## Gallus gallus Phospholipase B-like (PLBD1)

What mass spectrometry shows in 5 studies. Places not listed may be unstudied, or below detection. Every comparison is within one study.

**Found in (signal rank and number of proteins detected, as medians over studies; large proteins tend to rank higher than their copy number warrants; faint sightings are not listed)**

• liver; no. 2600 of 5300 (1 study)
• midbrain; no. 3500 of 5800 (1 study)
• bursa of Fabricius (Gallus gallus with Reticuloendotheliosis virus); no. 3400 of 5600 (1 study)

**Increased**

• day 15 vs day 1 of chondrogenic culture, in chondrogenic micromass cultures from chicken embryonic limb bud chondroprogenitor cells: 4.1-fold (n=3)
• day 6 vs day 1 of chondrogenic culture, in chondrogenic micromass cultures from chicken embryonic limb bud chondroprogenitor cells: 3.4-fold (n=3)

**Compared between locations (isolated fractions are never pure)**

• migrasomes (collagen) vs cell body, in Gallus gallus embryo cells: 1.4-fold higher (n=3)
• migrasomes (trypsin) vs cell body, in Gallus gallus embryo cells: 1.3-fold higher (n=2)